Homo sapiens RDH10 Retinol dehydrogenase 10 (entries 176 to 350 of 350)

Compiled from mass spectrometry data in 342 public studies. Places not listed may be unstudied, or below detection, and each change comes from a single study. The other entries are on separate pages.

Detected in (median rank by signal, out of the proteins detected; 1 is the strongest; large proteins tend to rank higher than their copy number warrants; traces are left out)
  Calu-3 cells (Homo sapiens with Severe acute respiratory syndrome coronavirus 2); rank 4600 of 7500 (2 studies, 4500 to 4800)
  MV4-11 cells; rank 4600 of 7400 (1 study)
  colorectal cancer organoids; rank 4400 of 6400 (1 study)
  293T cells; rank 4700 of 7600 (1 study)
  valve interstitial cells; rank 4800 of 7600 (1 study)
  Caco-2 cells (Homo sapiens with Severe acute respiratory syndrome coronavirus 2); rank 4700 of 7400 (1 study)
  293T cells (Homo sapiens with Severe acute respiratory syndrome coronavirus 2); rank 4800 of 7600 (1 study)
  HEK293 Flp-In cells; rank 5100 of 8400 (1 study)
  gastric cancer cell lines; rank 4800 of 7500 (1 study)
  colon organoids; rank 4900 of 7500 (1 study)
  pancreatic islets; rank 4700 of 6900 (1 study)
  SW1463 cells; rank 5200 of 8600 (1 study)
  NCI-H1975 cells; rank 5100 of 7900 (1 study)
  Calu-3 cells; rank 5000 of 7400 (2 studies, 4700 to 5200)
  OVCAR-3 cells; rank 5400 of 8700 (2 studies, 4800 to 6000)
  PANC-1 cells; rank 5400 of 8400 (1 study)
  SW480 cells; rank 5400 of 8200 (2 studies, 5300 to 5500)
  LPS141 cells; rank 5400 of 8200 (1 study)
  induced pluripotent stem cells; rank 5300 of 7900 (1 study)
  SK-MEL-28 cells; rank 7100 of 11000 (1 study)

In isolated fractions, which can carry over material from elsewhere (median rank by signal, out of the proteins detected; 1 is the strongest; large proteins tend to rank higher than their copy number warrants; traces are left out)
  retinal pigment epithelium, mitochondria-enriched fraction; rank 98 of 4100 (1 study)
  THP-1 macrophages, lipid droplets; rank 86 of 1600 (1 study)
  SUM159PT cells, lipid droplets; rank 140 of 620 (1 study)
  hippocampus, lysis buffer extract; rank 460 of 4300 (1 study)
  lung adenocarcinoma cell lines, membranes; rank 390 of 2200 (1 study)
  retina, RIPA buffer extract; rank 670 of 4600 (1 study)
  K562 cells, lysosomal insoluble fraction; rank 640 of 3600 (1 study)
  HEK293T cells, REEP5-positive ER membrane vesicles; rank 820 of 3700 (1 study)
  PNT2 cells, membranes; rank 820 of 3000 (1 study)
  SHEP21N cells, membranes; rank 910 of 3200 (1 study)
  K562 cells, lysosomes; rank 1000 of 3700 (1 study)
  A549 cells, late endosomes (Homo sapiens with Influenza A virus); rank 1900 of 7200 (1 study)
  A549 cells, early endosomes (Homo sapiens with Influenza A virus); rank 2200 of 7400 (1 study)

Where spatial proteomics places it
  endoplasmic reticulum; Flp-In 293 cells, HEK293 cells, A549 cells

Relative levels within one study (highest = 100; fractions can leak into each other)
  thyroid cancer cells 100, pleura cancer cell lines 39, kidney cancer cell lines 31, upper aerodigestive tract cancer cell lines 28, down to skin cancer cell lines 10
  HCC70 cells 100, BT-549 cells 90, HCC1569 cells 87, HCC1954 cells 85, down to LCC2 cells 39
  SUM149PT cells 100, BT-20 cells 62, HCC1419 cells 61, HCC38 cells 33, down to MCF7 cells 24
  hepatocytes 100, hepatic stellate cells 54, liver sinusoidal endothelial cells 1
  HT-29 cells 100, RKO cells 44, induced pluripotent stem cells 11
  DND-41 cells 100, ALL-SIL cells 67, HPB-ALL cells 28, TALL-104 cells 16, down to RPMI-8402 cells 3
  SU.86.86 cells 100, KYSE-270 cells 27, TT cells 18, COR-L24 cells 1
  PNT2 cells membranes 100, SK-BR-3 cells membranes 58, Caco-2 cells membranes 16
  CAL-33 cells 100, HEK293T cells 30, SK-N-AS cells 4, Jurkat cells 3
  PLC/PRF/5 cells 100, Hep3B cells 53, SNU-182 cells 38, HuH-1 cells 36, down to HLF cells 6
  NCI-H2030 cells 100, K562 cells 42, NCI-H1975 cells 12, LPS141 cells 11, down to Jurkat cells 3
  PLC/PRF/5 cells 100, Hep3B cells 54, SNU-182 cells 38, HuH-1 cells 37, down to PH5CH-LTm cells 3
  NCI-H1437 cells culture medium 100
  gastric tumor tissue 100, gastric tumor stroma 12
  K562 cells 100, NOMO-1 cells 50, MOLM-16 cells 27
  fractions of HEK293T cells: REEP5-positive ER membrane vesicles 100, microsomes 13, whole 5
  fractions of HEK293T cells: SEC61b-positive ER membrane vesicles 100, microsomes 23, whole 12

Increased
  NS1 G184R vs NS1 G184 virus (S103/I106 background) — human A549 cells — 1.5-fold (n=6)
  NS1 G184R vs NS1 G184 virus (F103/M106 background) — human A549 cells — 1.9-fold (n=6)
  PRDX6 knockdown vs control siRNA, both with 4 Gy ionizing radiation — human A549 lung carcinoma cells — quantified only in PRDX6 KD + radiation (n=3)
  TGS1 knockdown vs control shRNA — human acute myeloid leukaemia cells — quantified only in TGS1 knockdown (n=3)
  Y-39983 ROCK inhibitor (1 µM, 48 h) vs vehicle control — human ARPE-19 retinal pigment epithelial cells — 1.9-fold (n=3)
  SARS-CoV infection vs mock, both vehicle-treated — primary normal human bronchial epithelial cells (NHBE) grown in culture — 2.9-fold (n=6)
  SARS-CoV-2 infection vs mock, both vehicle-treated — primary normal human bronchial epithelial cells (NHBE) grown in culture — 2.9-fold (n=6)
  LIN28B siRNA vs non-targeting control siRNA — human Daoy medulloblastoma cells — 2.1-fold (n=3)
  embryoid body differentiation vs undifferentiated stem cells — embryoid bodies differentiated from human HS980 embryonic stem cells vs human HS980 embryonic stem cells — 2.6-fold (n=3)
  doxycycline-induced EWSR1-FLI1 knockdown vs untreated — human EW-22 Ewing sarcoma cells with doxycycline-inducible EWSR1-FLI1 shRNA — 4.7-fold (n=3)
  neoplastic parenchyma vs histologically healthy acinar parenchyma — microdissected parenchymal regions of pancreas from pancreatic ductal adenocarcinoma patients — 4-fold (n=9)
  YRDC knockdown vs control knockdown, both in high threonine medium — human GSC456 glioblastoma stem cells — 1.4-fold (n=4)
  BRG1 knockout after 8 months vs early time point — human HCT116 colorectal cancer cells — 1.9-fold (n=2)
  hypoxia (1% O2, 1 week) vs normoxia (21% O2) — human HEK293 wild-type cells — 2.3-fold (n=3)
  ATPAF1, ATPAF2 and FMC1 triple knockout vs wild type — mitoplasts from human HEK293 cells — 1.8-fold (n=2)
  HBO1 overexpression vs empty vector — human HEK293T cells — quantified only in HBO1 overexpression (n=3)
  simvastatin (25 µM, 48 h) vs vehicle control — human HepG2 cells — quantified only in simvastatin (n=3, technical repeats)
  elesclomol with CuCl2 vs vehicle (DMSO) — human HT-1080 fibrosarcoma cells — 1.6-fold (n=3)
  replicative senescent vs proliferative — NP-40-insoluble fraction of human IMR90 lung fibroblasts — 2-fold (n=4)
  replicative senescent vs proliferative, both ATP-supplemented — NP-40-insoluble fraction of human IMR90 lung fibroblasts — 2.1-fold (n=4)
  replicative senescent vs proliferative — NP-40-soluble fraction of human IMR90 lung fibroblasts — 2.1-fold (n=4)
  replicative senescent vs proliferative — total lysate of human IMR90 lung fibroblasts — 1.9-fold (n=4)
  Inflachromene (5 days) vs untreated — proliferative early-passage human IMR90 lung fibroblasts — 7-fold (n=3)
  DMAG-17 (3 days) vs untreated — proliferative early-passage human IMR90 lung fibroblasts — 4.6-fold (n=3)
  serum starvation (0.01% FBS, 1 day) vs complete medium — proliferative early-passage human IMR90 lung fibroblasts — 2-fold (n=3)
  hydrogen peroxide (2 h, lysed 24 h later) vs untreated — proliferative early-passage human IMR90 lung fibroblasts — 2.1-fold (n=3)
  day 60 vs day 5 of maturation, wild type — human iPSC-derived cardiomyocytes — 3.8-fold (n=3)
  day 60 vs day 5 of maturation, cTnC D65A mutant — human iPSC-derived cardiomyocytes — 4.7-fold (n=3)
  day 17 of differentiation vs day 0 — human induced pluripotent stem cells differentiated into keratinocytes in culture — 3.8-fold (n=5)
  day 7 of differentiation vs day 0 iPSCs — human Ff-I01 iPSCs differentiated into hepatocyte-like cells in 2D culture — 2.7-fold (n=3)
  day 9 of differentiation vs day 0 iPSCs — human Ff-I01 iPSCs differentiated into hepatocyte-like cells in 2D culture — 2.3-fold (n=3)
  day 11 of differentiation vs day 0 iPSCs — human Ff-I01 iPSCs differentiated into hepatocyte-like cells in 2D culture — 2.6-fold (n=3)
  day 13 of differentiation vs day 0 iPSCs — human Ff-I01 iPSCs differentiated into hepatocyte-like cells in 2D culture — 5.3-fold (n=3); this study has 2 more such comparisons
  apical-out suspension culture vs Matrigel culture, both in differentiation medium for 6 days — human jejunal enteroids derived from adult stem cells — 2-fold (n=4)
  activation for 6 h vs unstimulated — human Jurkat T cells — 1.8-fold (n=3)
  activation for 18 h vs unstimulated — human Jurkat T cells — 2.8-fold (n=3)
  PMA vs untreated, in SNORD127-inactivated cells — human K562 cells with SNORD127 gene inactivated — 1.9-fold (n=3)
  PMA vs untreated, in SNORD98-inactivated cells — human K562 cells with SNORD98 gene inactivated — 1.7-fold (n=4)
  PMA vs untreated, in SNORD91A-inactivated cells — human K562 cells with SNORD91A gene inactivated — 2.7-fold (n=4)
  imatinib-resistant ImR vs parental K562, both drug-free — human K562 chronic myeloid leukemia cells and their imatinib-resistant derivative ImR — 3.3-fold (n=4)
  day 34 vs day 22 of differentiation — kidney organoids differentiated from human induced pluripotent stem cells — 2.7-fold (n=3)
  hepatocellular carcinoma vs intrahepatic cholangiocarcinoma on normal liver — fresh-frozen tumour tissue from patients with liver or bile duct cancers — 4-fold (n=6)
  stimulation (anti-CD3/CD28, IL-12, IL-18, 18 h) vs IL-2 only — IL-2 expanded human MAIT cells isolated from blood and cultured — 2.3-fold (n=4)
  tamoxifen-resistant (TAMR) vs parental, both serum-starved and unstimulated — human MCF7 breast cancer cells — 2.4-fold (n=3)
  tamoxifen-resistant (TAMR) cells with 4-hydroxytamoxifen vs parental cells in normal medium — human MCF7 breast cancer cells — 2.8-fold (n=3)
  doxycycline-induced EWSR1-FLI1 knockdown vs untreated — human MHH-ES-1 Ewing sarcoma cells with doxycycline-inducible EWSR1-FLI1 shRNA — 4.4-fold (n=3)
  500 nM brequinar (7 days) vs DMSO — human PaTu-8902 pancreatic cancer cells — 2.3-fold (n=3)
  5 uM brequinar (7 days) vs DMSO — human PaTu-8902 pancreatic cancer cells — 3.6-fold (n=3)
  5 uM brequinar (24 h) vs DMSO — human PaTu-8988T pancreatic cancer cells — 1.5-fold (n=3)
  PC3 prostate cancer cells vs benign RWPE-1 cells, both in MEM — human PC3 prostate cancer cells vs human RWPE-1 benign prostate epithelial cells — 2.3-fold (n=3)
  compound T (48 h) vs DMSO — human PC3 cells — 2.9-fold (n=3)
  day 18 vs day 0 of neuronal induction, 2D culture — human ReNcell neural stem cells differentiated into neurons — 1.5-fold (n=2)
  palbociclib 6 days vs 2 days — human RPE1 cells arrested in G1 with palbociclib — 2.5-fold (n=3)
  palbociclib alone (enlarged) vs palbociclib plus Torin1 for 6 days — human RPE1 cells arrested in G1 with palbociclib — 1.9-fold (n=3)
  rosiglitazone vs DMSO (4 days) — in vitro differentiated human SGBS adipocytes — 1.6-fold (n=4)
  10 µM TCBPA vs DMSO (4 days) — in vitro differentiated human SGBS adipocytes — 1.6-fold (n=4)
  rosiglitazone vs DMSO (8 days) — in vitro differentiated human SGBS adipocytes — 1.9-fold (n=3)
  10 µM TBBPS vs DMSO (8 days) — in vitro differentiated human SGBS adipocytes — 1.6-fold (n=4); this study has 2 more such comparisons
  FT671 vs DMSO, undifferentiated — human SH-SY5Y neuroblastoma cells — quantified only in Undiff FT671 (n=3)
  CDS2 knockout vs control sgRNA — human SK-MEL-2 melanoma cells — 1.6-fold (n=4)
  EZH2 inhibitor vs DMSO — human SU-DHL-6 diffuse large B cell lymphoma cells — 1.7-fold (n=4)
  DOT1L inhibitor plus EZH2 inhibitor vs DMSO — human SU-DHL-6 diffuse large B cell lymphoma cells — 2.1-fold (n=4)
  SW620 vs SW480 cells — human SW620 colorectal adenocarcinoma cells vs human SW480 colorectal adenocarcinoma cells — 1.8-fold (n=3)
  doxycycline-induced EWSR1-FLI1 knockdown vs untreated — human TC-32 Ewing sarcoma cells with doxycycline-inducible EWSR1-FLI1 shRNA — 1.7-fold (n=3)
  prostratin vs untreated — human U1 promonocytic cells latently infected with HIV-1 — 1.8-fold (n=3)
  DON vs untreated — human U1 promonocytic cells latently infected with HIV-1 — 1.3-fold (n=3)
  DON plus prostratin vs untreated — human U1 promonocytic cells latently infected with HIV-1 — 2.7-fold (n=3)
  10 µM L41 (72 h) vs untreated — human U251 glioblastoma cells — 2.7-fold (n=3)
  10 µM ALGERNON (72 h) vs untreated — human U251 glioblastoma cells — 1.5-fold (n=3)
  temozolomide for 6 days vs untreated — human U251 glioblastoma cells under continuous temozolomide treatment — 1.5-fold (n=5)
  DON vs untreated — human U937 promonocytic cells — 1.4-fold (n=3)
  DON plus prostratin vs untreated — human U937 promonocytic cells — 1.7-fold (n=3)
  1 nM R1881 for 14 h vs DMSO — human VCaP prostate cancer cells after 2 days in hormone-deprived medium — 15-fold (n=3)
  1 nM R1881 for 28 h vs DMSO — human VCaP prostate cancer cells after 2 days in hormone-deprived medium — 2.9-fold (n=3)
  aging vs control — human WI-38 fibroblast cells — 3-fold

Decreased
  22Rv1 prostate cancer cells vs benign RWPE-1 cells, both in MEM — human 22Rv1 prostate cancer cells vs human RWPE-1 benign prostate epithelial cells — 1.8-fold (n=3)
  CR-1-31-B (10 nM, 36 h) vs DMSO — BRAF-inhibitor-resistant human A375R melanoma cells selected with PLX4032 — 1.7-fold (n=4)
  dexamethasone (1 µM, 48 h) vs untreated — human A549 lung adenocarcinoma cells — 2.3-fold (n=4)
  adipogenic differentiation (14 days) vs undifferentiated — human bone marrow-derived mesenchymal stromal cells expanded in culture — 3.5-fold (n=5)
  TNFa-mix vs untreated — human Caco-2 cells — 2.2-fold (n=6)
  TWS119 (7 µmol/L) vs DMSO — chronically stimulated human primary CD8+ T cells expanded in culture — 2-fold (n=3)
  orthochromatic stage vs polychromatophilic stage — FACS-sorted erythroid cells from in vitro differentiation of human CD34+ hematopoietic stem and progenitor cells — quantified only in Poly (n=4)
  HSV-1 infection 36 h vs 0 h — human gingival fibroblasts cultured in vitro — 1.9-fold (n=3)
  HSV-1 infection 48 h vs 0 h — human gingival fibroblasts cultured in vitro — 1.7-fold (n=3)
  HSV-1 infection 72 h vs 0 h — human gingival fibroblasts cultured in vitro — 1.6-fold (n=3)
  gefitinib-resistant HCC827/GR vs parental HCC827 — human HCC827 lung adenocarcinoma cells — 2.8-fold (n=3)
  TGFB1 (10 ng/mL, 48 h) vs untreated — human HCCLM3 hepatocellular carcinoma cells — 2.5-fold (n=3)
  MRPS31 knockout vs wild type — human HEK293 cells — 1.7-fold (n=4)
  NDUFAF1 knockout vs wild type — human HEK293T cells — 1.5-fold (n=3)
  HCMV infection (48 h) vs mock, in wild-type cells — human HFF-1 foreskin fibroblasts — 2.6-fold (n=4)
  HCMV infection (72 h) vs mock, in wild-type cells — human HFF-1 foreskin fibroblasts — 2.8-fold (n=4)
  HCMV infection (48 h) vs mock, in ZAP knockout cells — human HFF-1 foreskin fibroblasts — 2.1-fold (n=4)
  HCMV infection (72 h) vs mock, in ZAP knockout cells — human HFF-1 foreskin fibroblasts — 3.9-fold (n=4)
  NCGC-6782 (1 µM, 24 h) vs DMSO — human HT-1080 cells — 21-fold (n=4)
  day 14 of neuronal induction vs undifferentiated iPSCs — human iPSC-derived cells carrying doxycycline-inducible NGN2, cultured feeder-free — 5.4-fold (n=3)
  iPSC 201B7 vs parental dermal fibroblasts — human induced pluripotent stem cells 201B7 vs human dermal fibroblasts HDF1388 in culture — 3.5-fold (n=3)
  passage 0 vs day 17 of differentiation — human induced pluripotent stem cells differentiated into keratinocytes in culture — 3.8-fold (n=5)
  erdafitinib-resistant vs parental — human JMSU1 bladder cancer cells — 6.2-fold (n=3)
  lymphocyte-rich hepatocellular carcinoma vs adjacent normal tissue — formalin-fixed paraffin-embedded liver tissue from patients with hepatocellular carcinoma — 4.8-fold (n=13)
  alcohol-related cirrhosis vs healthy liver — RIPA-soluble protein fraction of human liver tissue — 1.8-fold (n=11)
  CL1-5 cell line vs CL1-0 cell line — membrane proteins from human lung adenocarcinoma cell lines — 9.6-fold (n=3)
  M1 polarization (LPS + IFN-gamma) vs M2 polarization (IL-4 + IL-13) — in vitro polarized macrophages derived from blood monocytes of healthy donors — quantified only in M2 macrophages (n=3)
  IFN-γ (48 h) vs no IFN-γ, both with negative control siRNA — human NCI-H1944 lung adenocarcinoma cells — 1.4-fold (n=3)
  IFN-γ (24 h) vs no IFN-γ, both with PTP4A1 siRNA — human NCI-H1944 lung adenocarcinoma cells — 1.4-fold (n=3)
  IFN-γ (48 h) vs no IFN-γ, both with PTP4A1 siRNA — human NCI-H1944 lung adenocarcinoma cells — 1.4-fold (n=3)
  day 3 vs day 0 of neuronal induction, 3D culture — human ReNcell neural stem cells differentiated into neurons — 1.8-fold (n=2)
  48 h after enzymatic dissociation vs undissociated monolayer — human induced pluripotent stem cell-derived retinal pigment epithelium monolayers — 1.3-fold (n=3)
  differentiation for 10 days vs undifferentiated, wild type — human SH-SY5Y neuroblastoma cells — 1.8-fold (n=3)
  GPX1 shRNA knockdown vs non-targeting control shRNA — human T-5H-FC#1 myxoid liposarcoma model cells transduced with lentiviral shRNA, grown as adherent monolayer cultures — 1.9-fold (n=3)
  EL133 vs DMSO — human U2OS cells — 2-fold (n=4)
  EL133 vs Bardoxolone — human U2OS cells — 2-fold (n=4)

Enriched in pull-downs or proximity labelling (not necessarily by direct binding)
  HA-SARS-CoV-2 ORF3 pull-down vs control pull-down — anti-HA pull-downs from human A549 cells expressing HA-tagged viral proteins — 3.4-fold (n=4)
  wild-type envelope pull-down vs control pull-down — anti-FLAG pull-downs from human HaCaT keratinocytes expressing FLAG-tagged dengue virus envelope protein — 4.8-fold (n=3)
  E273T envelope pull-down vs control pull-down — anti-FLAG pull-downs from human HaCaT keratinocytes expressing FLAG-tagged dengue virus envelope protein — 6.2-fold (n=3)
  SLC6A8 wild-type pull-down vs GFP alone — Strep-Tactin pull-downs from human HEK293 Jump-In cells expressing Strep-HA tagged bait — 13-fold (n=2)
  TwinStrep-AMPK alpha1 pull-down vs vector control pull-down — Strep affinity pull-downs from human HEK293T cells — quantified only in AMPK alpha1 bait (n=3)
  FLAG-USP19 pull-down vs FLAG-MXRA8 pull-down — anti-FLAG pull-downs from human HEK293T cells — 2.4-fold (n=4)
  ER-tag anti-HA IP vs control-tag IP — human HEK293T cells expressing EMC3-mScarlet epitope-tag constructs — quantified only in ER IP (n=3)
  ATG7(2) pull-down vs empty vector pull-down — anti-FLAG pull-downs from human Huh7 cells — quantified only in ATG7(2) bait (n=3)

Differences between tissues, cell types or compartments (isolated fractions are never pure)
  tumor cell regions vs cancer-associated fibroblast regions — Homo sapiens — 8.1-fold higher (n=3)
  HepG2 cells vs PH5CH hepatocytes — Homo sapiens — 2.7-fold higher (n=3)
  HT-29 cells vs iPSCs — Homo sapiens — 8.7-fold higher (n=3)
  liver sinusoidal endothelial cells vs hepatocytes — Homo sapiens — 61-fold lower (n=3)

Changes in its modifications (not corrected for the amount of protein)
  Y126 phosphorylation (Q8IZV5): imatinib-resistant ImR vs parental K562, both drug-free — human K562 chronic myeloid leukemia cells and their imatinib-resistant derivative ImR — 37-fold higher (n=4)